PNPLA3 I148M knock-in versus wild-type PNPLA3 in oleic acid-loaded human Hep3B hepatoma cells

The I148M variant of PNPLA3 is the strongest known genetic risk factor for fatty liver disease. PNPLA3 is a patatin-like lipase that associates with lipid droplets. Hep3B hepatoma cells carrying either wild-type PNPLA3 or a CRISPR-introduced I148M change at the endogenous locus, both with a HiBiT tag, were fed oleic acid for 16 hours to promote lipid droplet formation. Their whole-cell proteomes were then compared.

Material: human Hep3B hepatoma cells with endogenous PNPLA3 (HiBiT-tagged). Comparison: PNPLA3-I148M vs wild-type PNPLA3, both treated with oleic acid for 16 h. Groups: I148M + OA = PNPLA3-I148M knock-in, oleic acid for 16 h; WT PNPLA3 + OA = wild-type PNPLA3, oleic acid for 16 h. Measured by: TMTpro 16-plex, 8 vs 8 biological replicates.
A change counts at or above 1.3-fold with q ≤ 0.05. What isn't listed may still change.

Of 6128 proteins compared, 112 were higher and 157 lower in “I148M + OA” than in “WT PNPLA3 + OA”.

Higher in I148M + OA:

| symbol | accession | description | fold change | same direction in | q |
| --- | --- | --- | --- | --- | --- |
| UCHL1 | P09936 | Ubiquitin carboxyl-terminal hydrolase isozyme L1 | 3.7x | 8/8 | 2e-09 |
| AKR1C1 | Q04828 | Aldo-keto reductase family 1 member C1 | 3.2x | 8/8 | 7e-12 |
| SLC4A4 | Q9Y6R1 | Electrogenic sodium bicarbonate cotransporter 1 | 2.8x | 8/8 | 3e-11 |
| ANXA13 | P27216 | Annexin A13 | 2.7x | 8/8 | 2e-09 |
| PBDC1 | Q9BVG4 | Protein PBDC1 | 2.6x | 8/8 | 1e-06 |
| PHGDH | A0A286YF22 | D-3-phosphoglycerate dehydrogenase | 2.4x | 8/8 | 2e-09 |
| KIFC3 | B7Z896 | Kinesin-like protein | 2.3x | 8/8 | 0.0008 |
| RBMS2 | Q15434 | RNA-binding motif, single-stranded-interacting protein 2 | 2.2x | 8/8 | 2e-05 |
| SGF29 | Q96ES7 | SAGA-associated factor 29 | 2.1x | 8/8 | 1e-06 |
| CTHRC1 | Q96CG8 | Collagen triple helix repeat-containing protein 1 | 2x | 8/8 | 5e-06 |
| HMGA2 | F5H2U8 | High mobility group protein HMGI-C | 1.9x | 8/8 | 5e-07 |
| TNFRSF10B | O14763 | Tumor necrosis factor receptor superfamily member 10B | 1.9x | 8/8 | 3e-08 |
| AKR1C2 | P52895 | Aldo-keto reductase family 1 member C2 | 1.9x | 8/8 | 0.03 |
| SCD5 | Q86SK9 | Stearoyl-CoA desaturase 5 | 1.9x | 8/8 | 0.0003 |
| ALDH1A1 | P00352 | Aldehyde dehydrogenase 1A1 | 1.9x | 8/8 | 1e-11 |
| COTL1 | Q14019 | Coactosin-like protein | 1.9x | 8/8 | 4e-08 |
| GGH | Q92820 | Gamma-glutamyl hydrolase | 1.9x | 8/8 | 1e-07 |
| HMGN5 | P82970 | High mobility group nucleosome-binding domain-containing protein 5 | 1.8x | 7/8 | 0.05 |
| SDHAF3 | Q9NRP4 | Succinate dehydrogenase assembly factor 3, mitochondrial | 1.7x | 8/8 | 0.0001 |
| S100A6 | R4GN98 | Protein S100 | 1.7x | 8/8 | 3e-10 |
| IGF2R | P11717 | Cation-independent mannose-6-phosphate receptor | 1.7x | 8/8 | 7e-09 |
| PARD6B | Q9BYG5 | Partitioning defective 6 homolog beta | 1.7x | 8/8 | 7e-05 |
| GJA1 | P17302 | Gap junction alpha-1 protein | 1.6x | 8/8 | 2e-06 |
| METTL1 | Q9UBP6 | tRNA (guanine-N(7)-)-methyltransferase | 1.6x | 8/8 | 0.01 |
| NT5E | P21589 | 5'-nucleotidase | 1.6x | 8/8 | 1e-08 |
| ITGA3 | P26006 | Integrin alpha-3 | 1.6x | 8/8 | 0.02 |
| TPM1 | P09493 | Tropomyosin alpha-1 chain | 1.6x | 8/8 | 2e-09 |
| TCEA1 | A0A1W2PPZ5 | Transcription elongation factor A protein 1 | 1.6x | 8/8 | 1e-08 |
| PRKDC | P78527 | DNA-dependent protein kinase catalytic subunit | 1.6x | 8/8 | 7e-10 |
| CPQ | Q9Y646 | Carboxypeptidase Q | 1.6x | 8/8 | 3e-08 |
| ACSS3 | A0A0B4J1R2 | Acyl-CoA synthetase short-chain family member 3, mitochondrial | 1.5x | 8/8 | 2e-06 |
| DCBLD2 | Q96PD2 | Discoidin, CUB and LCCL domain-containing protein 2 | 1.5x | 8/8 | 1e-05 |
| TPX2 | Q9ULW0 | Targeting protein for Xklp2 | 1.5x | 8/8 | 0.0002 |
| CCAR2 | Q8N163 | Cell cycle and apoptosis regulator protein 2 | 1.5x | 8/8 | 3e-08 |
| GPX4 | A0A087WT12 | Glutathione peroxidase | 1.5x | 8/8 | 3e-06 |
| IGFBP7 | Q16270 | Insulin-like growth factor-binding protein 7 | 1.5x | 8/8 | 5e-05 |
| MANBA | A0A2R8Y524 | Beta-mannosidase | 1.5x | 8/8 | 9e-08 |
| ASAH1 | E7EMM4 | Acid ceramidase | 1.5x | 8/8 | 6e-06 |
| SGSH | P51688 | N-sulphoglucosamine sulphohydrolase | 1.5x | 8/8 | 0.0004 |
| SORT1 | Q99523 | Sortilin | 1.5x | 8/8 | 4e-05 |
| NUDCD1 | Q96RS6 | NudC domain-containing protein 1 | 1.5x | 8/8 | 4e-06 |
| KRT18 | P05783 | Keratin, type I cytoskeletal 18 | 1.5x | 8/8 | 4e-09 |
| DUSP9 | Q99956 | Dual specificity protein phosphatase 9 | 1.5x | 8/8 | 0.0008 |
| VSNL1 | P62760 | Visinin-like protein 1 | 1.5x | 8/8 | 2e-07 |
| NUSAP1 | Q9BXS6 | Nucleolar and spindle-associated protein 1 | 1.5x | 8/8 | 2e-05 |
| LYPLA1 | O75608 | Acyl-protein thioesterase 1 | 1.5x | 8/8 | 2e-07 |
| BPNT2 | Q9NX62 | Golgi-resident adenosine 3',5'-bisphosphate 3'-phosphatase | 1.5x | 8/8 | 4e-06 |
| ARSA | P15289 | Arylsulfatase A | 1.4x | 8/8 | 1e-05 |
| SLC39A7 | A2AAT0 | Zinc transporter SLC39A7 | 1.4x | 8/8 | 3e-05 |
| TOP2A | P11388 | DNA topoisomerase 2-alpha | 1.4x | 8/8 | 3e-10 |
| GAA | P10253 | Lysosomal alpha-glucosidase | 1.4x | 8/8 | 2e-06 |
| KRT8 | P05787 | Keratin, type II cytoskeletal 8 | 1.4x | 8/8 | 1e-08 |
| SLC4A7 | Q9Y6M7 | Sodium bicarbonate cotransporter 3 | 1.4x | 8/8 | 2e-08 |
| H1-2 | P16403 | Histone H1.2 | 1.4x | 8/8 | 0.01 |
| CHST9 | Q7L1S5 | Carbohydrate sulfotransferase 9 | 1.4x | 8/8 | 0.02 |
| ASPH | Q12797 | Aspartyl/asparaginyl beta-hydroxylase | 1.4x | 8/8 | 0.0005 |
| EPHA2 | P29317 | Ephrin type-A receptor 2 | 1.4x | 8/8 | 3e-05 |
| MTHFD1L | Q6UB35 | Monofunctional C1-tetrahydrofolate synthase, mitochondrial | 1.4x | 8/8 | 1e-07 |
| AURKA | O14965 | Aurora kinase A | 1.4x | 8/8 | 0.002 |
| TMA7 | Q9Y2S6 | Translation machinery-associated protein 7 | 1.4x | 8/8 | 0.0001 |
| FAM110B | Q8TC76 | Protein FAM110B | 1.4x | 8/8 | 0.0001 |
| ABHD16A | O95870 | Phosphatidylserine lipase ABHD16A | 1.4x | 8/8 | 2e-08 |
| CCN1 | O00622 | CCN family member 1 | 1.4x | 8/8 | 6e-05 |
| TDRP | Q86YL5 | Testis development-related protein | 1.4x | 7/8 | 0.05 |
| P3H3 | Q8IVL6 | Prolyl 3-hydroxylase 3 | 1.4x | 8/8 | 0.001 |
| SNTB1 | Q13884 | Beta-1-syntrophin | 1.4x | 8/8 | 0.04 |
| COX7A2 | D6RGV5 | Cytochrome c oxidase subunit 7A2, mitochondrial | 1.4x | 8/8 | 7e-06 |
| EXTL3 | O43909 | Exostosin-like 3 | 1.4x | 8/8 | 2e-06 |
| PRC1 | O43663 | Protein regulator of cytokinesis 1 | 1.4x | 8/8 | 2e-08 |
| PSAT1 | Q9Y617 | Phosphoserine aminotransferase | 1.4x | 8/8 | 4e-10 |
| CTSZ | Q9UBR2 | Cathepsin Z | 1.4x | 8/8 | 9e-05 |
| C8orf33 | A0A3B3ITA3 | UPF0488 protein C8orf33 | 1.4x | 8/8 | 0.002 |
| PPP2R2A | P63151 | Serine/threonine-protein phosphatase 2A 55 kDa regulatory subunit B alpha isoform | 1.4x | 8/8 | 1e-06 |
| ENPP4 | Q9Y6X5 | Bis(5'-adenosyl)-triphosphatase ENPP4 | 1.4x | 8/8 | 0.0001 |
| NASP | P49321 | Nuclear autoantigenic sperm protein | 1.4x | 8/8 | 4e-06 |
| FRAS1 | Q86XX4 | Extracellular matrix organizing protein FRAS1 | 1.4x | 8/8 | 0.0005 |
| CBR1 | P16152 | Carbonyl reductase [NADPH] 1 | 1.4x | 8/8 | 6e-06 |
| UBE2V2 | Q15819 | Ubiquitin-conjugating enzyme E2 variant 2 | 1.4x | 8/8 | 3e-08 |
| MTHFD2 | P13995 | Bifunctional methylenetetrahydrofolate dehydrogenase/cyclohydrolase, mitochondrial | 1.4x | 7/8 | 0.0002 |
| RGS10 | O43665 | Regulator of G-protein signaling 10 | 1.4x | 7/8 | 0.02 |
| GNS | P15586 | N-acetylglucosamine-6-sulfatase | 1.4x | 8/8 | 3e-05 |
| COX7C | P15954 | Cytochrome c oxidase subunit 7C, mitochondrial | 1.4x | 8/8 | 0.0004 |
| CHMP2B | Q9UQN3 | Charged multivesicular body protein 2b | 1.4x | 8/8 | 1e-06 |
| WDR4 | P57081 | tRNA (guanine-N(7)-)-methyltransferase non-catalytic subunit WDR4 | 1.3x | 8/8 | 0.001 |
| PHPT1 | Q9NRX4 | 14 kDa phosphohistidine phosphatase | 1.3x | 7/8 | 0.01 |
| TKT | P29401 | Transketolase | 1.3x | 8/8 | 3e-08 |
| UXS1 | Q8NBZ7 | UDP-glucuronic acid decarboxylase 1 | 1.3x | 8/8 | 0.0001 |
| PALMD | S4R313 | Palmdelphin | 1.3x | 7/8 | 0.008 |
| MCM4 | A0A3B3IT92 | DNA helicase | 1.3x | 8/8 | 2e-07 |
| RAB3B | P20337 | Ras-related protein Rab-3B | 1.3x | 8/8 | 4e-06 |
| CTSC | P53634 | Dipeptidyl peptidase 1 | 1.3x | 8/8 | 5e-06 |
| EMG1 | Q92979 | Ribosomal RNA small subunit methyltransferase NEP1 | 1.3x | 8/8 | 0.0005 |
| SMIM13 | P0DJ93 | Small integral membrane protein 13 | 1.3x | 8/8 | 0.005 |
| KIFC1 | Q9BW19 | Kinesin-like protein KIFC1 | 1.3x | 8/8 | 2e-06 |
| HECTD3 | Q5T447 | E3 ubiquitin-protein ligase HECTD3 | 1.3x | 7/8 | 0.001 |
| ATP6V1G1 | O75348 | V-type proton ATPase subunit G 1 | 1.3x | 8/8 | 0.0005 |
| FLNB | O75369 | Filamin-B | 1.3x | 8/8 | 3e-09 |
| MINPP1 | Q9UNW1 | Multiple inositol polyphosphate phosphatase 1 | 1.3x | 8/8 | 0.0007 |
| ADAM9 | Q13443 | Disintegrin and metalloproteinase domain-containing protein 9 | 1.3x | 8/8 | 6e-06 |
| AARS2 | Q5JTZ9 | Alanine--tRNA ligase, mitochondrial | 1.3x | 8/8 | 0.0004 |
| TRIP10 | Q15642 | Cdc42-interacting protein 4 | 1.3x | 8/8 | 0.0003 |
| NR2C2AP | Q86WQ0 | Nuclear receptor 2C2-associated protein | 1.3x | 8/8 | 8e-06 |
| CDKN2AIPNL | Q96HQ2 | CDKN2AIP N-terminal-like protein | 1.3x | 8/8 | 2e-06 |
| POFUT2 | Q9Y2G5 | GDP-fucose protein O-fucosyltransferase 2 | 1.3x | 8/8 | 3e-08 |
| EIF4EBP1 | Q13541 | Eukaryotic translation initiation factor 4E-binding protein 1 | 1.3x | 8/8 | 1e-05 |
| PDIA6 | Q15084 | Protein disulfide-isomerase A6 | 1.3x | 8/8 | 1e-05 |
| TACC1 | O75410 | Transforming acidic coiled-coil-containing protein 1 | 1.3x | 8/8 | 4e-08 |
| CCDC25 | Q86WR0 | Coiled-coil domain-containing protein 25 | 1.3x | 7/8 | 0.05 |
| CRLF1 | M0QZL6 | Cytokine receptor-like factor 1 | 1.3x | 8/8 | 8e-05 |
| PRAG1 | Q86YV5 | Inactive tyrosine-protein kinase PRAG1 | 1.3x | 8/8 | 7e-07 |
| CLIC1 | O00299 | Chloride intracellular channel protein 1 | 1.3x | 8/8 | 2e-07 |
| PLBD2 | Q8NHP8 | Putative phospholipase B-like 2 | 1.3x | 8/8 | 3e-07 |

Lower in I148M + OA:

| gene name | accession | protein name | fold change | same direction in | q |
| --- | --- | --- | --- | --- | --- |
| NQO1 | B4DLR8 | NAD(P)H dehydrogenase [quinone] 1 | 3.4x | 8/8 | 1e-08 |
| KRT7 | P08729 | Keratin, type II cytoskeletal 7 | 3.4x | 8/8 | 2e-10 |
| NTS | P30990 | Neurotensin/neuromedin N | 3.3x | 8/8 | 2e-11 |
| S100A10 | P60903 | Protein S100-A10 | 2.6x | 8/8 | 2e-06 |
| CRYAB | A0A024R3B9 | Alpha-crystallin B chain | 2.4x | 7/8 | 0.05 |
| ACSL1 | P33121 | Long-chain-fatty-acid--CoA ligase 1 | 2.2x | 8/8 | 5e-07 |
| SFT2D2 | Q5TIH2 | Vesicle transport protein | 2.1x | 8/8 | 5e-06 |
| PDIA2 | Q13087 | Protein disulfide-isomerase A2 | 2.1x | 8/8 | 1e-08 |
| AKR1B10 | O60218 | Aldo-keto reductase family 1 member B10 | 2x | 8/8 | 2e-08 |
| TGM2 | P21980 | Protein-glutamine gamma-glutamyltransferase 2 | 2x | 8/8 | 1e-06 |
| CSRP1 | P21291 | Cysteine and glycine-rich protein 1 | 1.9x | 8/8 | 3e-05 |
| LOXL4 | Q96JB6 | Lysyl oxidase homolog 4 | 1.9x | 8/8 | 5e-09 |
| CEBPA | P49715 | CCAAT/enhancer-binding protein alpha | 1.9x | 8/8 | 2e-06 |
| H1-1 | Q02539 | Histone H1.1 | 1.9x | 8/8 | 6e-05 |
| NID1 | P14543 | Nidogen-1 | 1.9x | 8/8 | 1e-10 |
| CAPG | P40121 | Macrophage-capping protein | 1.9x | 8/8 | 1e-06 |
| PKLR | P30613 | Pyruvate kinase PKLR | 1.8x | 8/8 | 4e-06 |
| SLBP | F8W8D3 | Histone RNA hairpin-binding protein | 1.8x | 8/8 | 0.001 |
| ACOX3 | O15254 | Peroxisomal acyl-coenzyme A oxidase 3 | 1.8x | 8/8 | 3e-11 |
| HSD11B2 | P80365 | 11-beta-hydroxysteroid dehydrogenase type 2 | 1.8x | 8/8 | 6e-06 |
| MBNL3 | B1AKI6 | Muscleblind-like protein 3 | 1.8x | 8/8 | 6e-07 |
| MT2A | P02795 | Metallothionein-2 | 1.8x | 8/8 | 0.0004 |
| SERPINF1 | P36955 | Pigment epithelium-derived factor | 1.7x | 8/8 | 1e-08 |
| AADAC | P22760 | Arylacetamide deacetylase | 1.7x | 8/8 | 0.0002 |
| SEPSECS | Q9HD40 | O-phosphoseryl-tRNA(Sec) selenium transferase | 1.7x | 8/8 | 5e-07 |
| GGT2 | B5MCK8 | Inactive glutathione hydrolase 2 | 1.7x | 8/8 | 8e-05 |
| PARVA | E9PS97 | Alpha-parvin | 1.7x | 8/8 | 5e-07 |
| IGFBP3 | A6XND1 | Insulin-like growth factor binding protein 3 isoform b | 1.7x | 8/8 | 0.0007 |
| AHNAK | Q09666 | Neuroblast differentiation-associated protein AHNAK | 1.6x | 8/8 | 4e-09 |
| SH3TC1 | Q8TE82 | SH3 domain and tetratricopeptide repeat-containing protein 1 | 1.6x | 7/8 | 0.01 |
| FAM111A | Q96PZ2 | Serine protease FAM111A | 1.6x | 8/8 | 0.0006 |
| IFI35 | P80217 | Interferon-induced 35 kDa protein | 1.6x | 8/8 | 2e-07 |
| C3 | P01024 | Complement C3 | 1.6x | 8/8 | 8e-08 |
| FMO1 | Q01740 | Flavin-containing monooxygenase 1 | 1.6x | 8/8 | 7e-07 |
| SNTA1 | Q13424 | Alpha-1-syntrophin | 1.6x | 8/8 | 2e-05 |
| CPT1A | P50416 | Carnitine O-palmitoyltransferase 1, liver isoform | 1.6x | 8/8 | 4e-07 |
| DUSP23 | Q9BVJ7 | Dual specificity protein phosphatase 23 | 1.6x | 8/8 | 1e-05 |
| SHD | M0QYZ4 | SH2 domain-containing adapter protein D | 1.6x | 8/8 | 0.0001 |
| GOLM1 | Q8NBJ4 | Golgi membrane protein 1 | 1.6x | 8/8 | 1e-06 |
| SMYD2 | Q9NRG4 | N-lysine methyltransferase SMYD2 | 1.6x | 8/8 | 1e-06 |
| PDZK1 | Q5T2W1 | Na(+)/H(+) exchange regulatory cofactor NHE-RF3 | 1.6x | 8/8 | 7e-07 |
| DIPK2A | Q8NDZ4 | Divergent protein kinase domain 2A | 1.5x | 8/8 | 2e-08 |
| SLC16A3 | O15427 | Monocarboxylate transporter 4 | 1.5x | 7/8 | 0.001 |
| GLUL | A0A2R8YDT1 | Glutamine synthetase | 1.5x | 8/8 | 5e-06 |
| LPGAT1 | Q92604 | Acyl-CoA:lysophosphatidylglycerol acyltransferase 1 | 1.5x | 8/8 | 4e-06 |
| SH3BGRL | O75368 | Adapter SH3BGRL | 1.5x | 7/8 | 0.001 |
| NMI | Q13287 | N-myc-interactor | 1.5x | 8/8 | 0.0003 |
| B4GAT1 | O43505 | Beta-1,4-glucuronyltransferase 1 | 1.5x | 8/8 | 8e-06 |
| CAVIN2 | O95810 | Caveolae-associated protein 2 | 1.5x | 8/8 | 2e-07 |
| GM2A | P17900 | Ganglioside GM2 activator | 1.5x | 8/8 | 0.001 |
| CAT | P04040 | Catalase | 1.5x | 8/8 | 7e-09 |
| TCP11L1 | E9PJ55 | T-complex protein 11-like protein 1 | 1.5x | 8/8 | 0.0007 |
| ISOC1 | Q96CN7 | Isochorismatase domain-containing protein 1 | 1.5x | 8/8 | 0.01 |
| STK39 | Q9UEW8 | STE20/SPS1-related proline-alanine-rich protein kinase | 1.5x | 8/8 | 0.0003 |
| AGPAT3 | Q9NRZ7 | 1-acyl-sn-glycerol-3-phosphate acyltransferase gamma | 1.5x | 8/8 | 8e-06 |
| STMN1 | P16949 | Stathmin | 1.5x | 8/8 | 2e-06 |
| SCARF2 | Q96GP6 | Scavenger receptor class F member 2 | 1.5x | 8/8 | 0.0002 |
| ORM2 | P19652 | Alpha-1-acid glycoprotein 2 | 1.5x | 7/8 | 0.02 |
| TCEA3 | S4R3M9 | Transcription elongation factor A protein 3 | 1.5x | 8/8 | 0.0002 |
| ANPEP | P15144 | Aminopeptidase N | 1.4x | 8/8 | 4e-09 |
| CD81 | P60033 | CD81 antigen | 1.4x | 8/8 | 0.0007 |
| SIGIRR | Q6IA17 | Single Ig IL-1-related receptor | 1.4x | 8/8 | 9e-07 |
| CD151 | P48509 | CD151 antigen | 1.4x | 8/8 | 2e-05 |
| ABAT | P80404 | 4-aminobutyrate aminotransferase, mitochondrial | 1.4x | 8/8 | 2e-09 |
| CAND2 | O75155 | Cullin-associated NEDD8-dissociated protein 2 | 1.4x | 8/8 | 5e-07 |
| UAP1L1 | Q3KQV9 | UDP-N-acetylhexosamine pyrophosphorylase-like protein 1 | 1.4x | 7/8 | 0.006 |
| GRK2 | P25098 | Beta-adrenergic receptor kinase 1 | 1.4x | 8/8 | 1e-05 |
| UHRF1 | A0A087WTW0 | E3 ubiquitin-protein ligase UHRF1 | 1.4x | 8/8 | 3e-05 |
| NEDD9 | Q14511 | Enhancer of filamentation 1 | 1.4x | 8/8 | 0.0005 |
| SHC1 | P29353 | SHC-transforming protein 1 | 1.4x | 8/8 | 0.002 |
| ACSL4 | O60488 | Long-chain-fatty-acid--CoA ligase 4 | 1.4x | 8/8 | 8e-10 |
| SLC43A3 | Q8NBI5 | Equilibrative nucleobase transporter 1 | 1.4x | 8/8 | 0.002 |
| TRPV4 | Q9HBA0 | Transient receptor potential cation channel subfamily V member 4 | 1.4x | 8/8 | 1e-06 |
| EPS8L2 | Q9H6S3 | Epidermal growth factor receptor kinase substrate 8-like protein 2 | 1.4x | 8/8 | 0.007 |
| CP | P00450 | Ceruloplasmin | 1.4x | 8/8 | 5e-09 |
| PLOD2 | O00469 | Procollagen-lysine,2-oxoglutarate 5-dioxygenase 2 | 1.4x | 8/8 | 0.0001 |
| PHLDB1 | Q86UU1 | Pleckstrin homology-like domain family B member 1 | 1.4x | 8/8 | 4e-05 |
| ALAS1 | P13196 | 5-aminolevulinate synthase, non-specific, mitochondrial | 1.4x | 8/8 | 0.0001 |
| HSPA6 | P17066 | Heat shock 70 kDa protein 6 | 1.4x | 7/8 | 0.02 |
| HNMT | P50135 | Histamine N-methyltransferase | 1.4x | 8/8 | 2e-05 |
| ANGPTL8 | Q6UXH0 | Angiopoietin-like protein 8 | 1.4x | 8/8 | 0.005 |
| MAP4K4 | A0A0D9SEY1 | Mitogen-activated protein kinase kinase kinase kinase 4 | 1.4x | 8/8 | 1e-06 |
| ASGR2 | P07307 | Asialoglycoprotein receptor 2 | 1.4x | 8/8 | 0.02 |
| HSD3B7 | I3L2Q9 | 3 beta-hydroxysteroid dehydrogenase type 7 | 1.4x | 8/8 | 0.0009 |
| MLX | K7EID0 | Max-like protein X | 1.4x | 7/8 | 0.003 |
| CHSY1 | Q86X52 | Chondroitin sulfate synthase 1 | 1.4x | 8/8 | 0.01 |
| TNS1 | A0A494C067 | Tensin-1 | 1.4x | 8/8 | 5e-05 |
| LDHA | P00338 | L-lactate dehydrogenase A chain | 1.4x | 8/8 | 1e-05 |
| IRS2 | Q9Y4H2 | Insulin receptor substrate 2 | 1.4x | 8/8 | 2e-07 |
| CHKA | P35790 | Choline kinase alpha | 1.4x | 8/8 | 4e-08 |
| UGT1A1 | P22309 | UDP-glucuronosyltransferase 1A1 | 1.4x | 7/8 | 0.04 |
| ESPN | A0A0A0MSQ4 | Espin | 1.4x | 8/8 | 0.006 |
| SCAMP3 | O14828 | Secretory carrier-associated membrane protein 3 | 1.4x | 8/8 | 8e-07 |
| NTPCR | Q9BSD7 | Cancer-related nucleoside-triphosphatase | 1.4x | 8/8 | 1e-05 |
| SSH3 | Q8TE77 | Protein phosphatase Slingshot homolog 3 | 1.4x | 8/8 | 4e-07 |
| WNK1 | F5GWT4 | Serine/threonine-protein kinase WNK1 | 1.4x | 8/8 | 0.0001 |
| PRKAR1B | P31321 | cAMP-dependent protein kinase type I-beta regulatory subunit | 1.4x | 7/8 | 0.02 |
| SLC35C1 | Q96A29 | GDP-fucose transporter 1 | 1.4x | 8/8 | 0.0009 |
| ENO3 | P13929 | Beta-enolase | 1.4x | 8/8 | 4e-05 |
| SLC29A2 | Q14542 | Equilibrative nucleoside transporter 2 | 1.4x | 8/8 | 0.03 |
| SRCIN1 | A0A087WVV7 | SRC kinase-signaling inhibitor 1 | 1.4x | 8/8 | 9e-07 |
| BET1L | Q9NYM9 | BET1-like protein | 1.4x | 8/8 | 0.02 |
| MRAS | O14807 | Ras-related protein M-Ras | 1.4x | 8/8 | 7e-06 |
| PIR | O00625 | Pirin | 1.4x | 8/8 | 1e-05 |
| MTARC2 | Q969Z3 | Mitochondrial amidoxime reducing component 2 | 1.4x | 8/8 | 1e-05 |
| MICALL2 | Q8IY33 | MICAL-like protein 2 | 1.4x | 7/8 | 0.006 |
| MAP3K11 | Q16584 | Mitogen-activated protein kinase kinase kinase 11 | 1.4x | 8/8 | 0.003 |
| DIAPH2 | C9J6U3 | Protein diaphanous homolog 2 | 1.4x | 8/8 | 0.0005 |
| SLC15A1 | P46059 | Solute carrier family 15 member 1 | 1.4x | 8/8 | 7e-05 |
| TAP1 | A0A140T9T7 | Antigen peptide transporter 1 | 1.4x | 8/8 | 8e-05 |
| PEX11B | O96011 | Peroxisomal membrane protein 11B | 1.4x | 8/8 | 0.0004 |
| GALNT3 | Q14435 | Polypeptide N-acetylgalactosaminyltransferase 3 | 1.4x | 8/8 | 0.0004 |
| GK3 | Q14409 | Glycerol kinase 3 | 1.4x | 8/8 | 4e-05 |
| ST6GAL1 | P15907 | Beta-galactoside alpha-2,6-sialyltransferase 1 | 1.4x | 8/8 | 6e-05 |
| CD47 | Q08722 | Leukocyte surface antigen CD47 | 1.3x | 7/8 | 0.006 |
| TEX264 | Q9Y6I9 | Testis-expressed protein 264 | 1.3x | 8/8 | 0.05 |
| FADS1 | A0A0A0MR51 | Acyl-CoA (8-3)-desaturase | 1.3x | 8/8 | 2e-08 |
| CIZ1 | H0Y5D5 | Cip1-interacting zinc finger protein | 1.3x | 8/8 | 0.004 |
| RNH1 | P13489 | Ribonuclease inhibitor | 1.3x | 8/8 | 1e-07 |
| SFN | P31947 | 14-3-3 protein sigma | 1.3x | 8/8 | 0.05 |
| HEBP1 | Q9NRV9 | Heme-binding protein 1 | 1.3x | 8/8 | 0.02 |
| NFKB2 | Q00653 | Nuclear factor NF-kappa-B p100 subunit | 1.3x | 8/8 | 3e-06 |
| SLC22A18 | A0A024RCG2 | Solute carrier family 22 (Organic cation transporter), member 18, isoform CRA_a | 1.3x | 8/8 | 6e-05 |
| UGT2B4 | P06133 | UDP-glucuronosyltransferase 2B4 | 1.3x | 8/8 | 0.0005 |
| RAB43 | Q86YS6 | Ras-related protein Rab-43 | 1.3x | 8/8 | 0.003 |
| ASGR1 | P07306 | Asialoglycoprotein receptor 1 | 1.3x | 8/8 | 9e-05 |
| CAVIN1 | Q6NZI2 | Caveolae-associated protein 1 | 1.3x | 8/8 | 0.0003 |
| C1orf198 | Q9H425 | Uncharacterized protein C1orf198 | 1.3x | 8/8 | 1e-05 |
| DCAF11 | H0YL98 | DDB1- and CUL4-associated factor 11 | 1.3x | 8/8 | 5e-05 |
| MAP2 | P11137 | Microtubule-associated protein 2 | 1.3x | 8/8 | 0.0001 |
| COCH | A0A2U3TZE7 | Cochlin | 1.3x | 8/8 | 0.0002 |
| NR5A2 | O00482 | Nuclear receptor subfamily 5 group A member 2 | 1.3x | 8/8 | 5e-05 |
| PPFIBP2 | Q8ND30 | Liprin-beta-2 | 1.3x | 8/8 | 0.01 |
| SLC25A29 | Q8N8R3 | Mitochondrial basic amino acids transporter | 1.3x | 7/8 | 0.002 |
| GCLM | P48507 | Glutamate--cysteine ligase regulatory subunit | 1.3x | 8/8 | 2e-05 |
| CHDH | Q8NE62 | Choline dehydrogenase, mitochondrial | 1.3x | 8/8 | 2e-05 |
| NDUFAF3 | Q9BU61 | NADH dehydrogenase [ubiquinone] 1 alpha subcomplex assembly factor 3 | 1.3x | 8/8 | 0.001 |
| GALK1 | P51570 | Galactokinase | 1.3x | 8/8 | 0.0002 |
| CD74 | P04233 | HLA class II histocompatibility antigen gamma chain | 1.3x | 8/8 | 3e-06 |
| MTCH2 | Q9Y6C9 | Mitochondrial carrier homolog 2 | 1.3x | 8/8 | 0.0006 |
| GPC4 | O75487 | Glypican-4 | 1.3x | 8/8 | 0.006 |
| CORO1B | Q9BR76 | Coronin-1B | 1.3x | 8/8 | 8e-06 |
| FAM111B | Q6SJ93 | Serine protease FAM111B | 1.3x | 8/8 | 0.0001 |
| ATRN | O75882 | Attractin | 1.3x | 8/8 | 7e-07 |
| REL | Q04864 | Proto-oncogene c-Rel | 1.3x | 8/8 | 0.0006 |
| CCDC97 | Q96F63 | Coiled-coil domain-containing protein 97 | 1.3x | 8/8 | 3e-06 |
| TPST1 | O60507 | Protein-tyrosine sulfotransferase 1 | 1.3x | 8/8 | 2e-05 |
| PPL | K7EKI8 | Periplakin | 1.3x | 8/8 | 5e-07 |
| MAP4K2 | Q12851 | Mitogen-activated protein kinase kinase kinase kinase 2 | 1.3x | 7/8 | 0.04 |
| NLRX1 | Q86UT6 | NLR family member X1 | 1.3x | 8/8 | 0.007 |
| NENF | Q9UMX5 | Neudesin | 1.3x | 8/8 | 0.0001 |
| CROT | C9J3D7 | Peroxisomal carnitine O-octanoyltransferase | 1.3x | 7/8 | 0.003 |
| RAB17 | Q9H0T7 | Ras-related protein Rab-17 | 1.3x | 8/8 | 7e-05 |
| ATL3 | Q6DD88 | Atlastin-3 | 1.3x | 8/8 | 5e-06 |
| CAV1 | E9PCT5 | Caveolin | 1.3x | 8/8 | 0.004 |
| UACA | H0YNH8 | Uveal autoantigen with coiled-coil domains and ankyrin repeats | 1.3x | 8/8 | 0.05 |
| SCCPDH | Q8NBX0 | Saccharopine dehydrogenase-like oxidoreductase | 1.3x | 8/8 | 0.002 |

Many differences seen without fatty acid recur here, such as higher UCHL1, AKR1C1 and PHGDH and lower NQO1, KRT7 and ACSL1 in the mutant cells. Also lower in the I148M cells are the hepatocyte transcription factor CEBPA and liver pyruvate kinase PKLR, while stearoyl-CoA desaturase 5 is higher. Because each genotype is a single edited cell line, part of the signal may be clonal, although the study checked its top hits in other clones.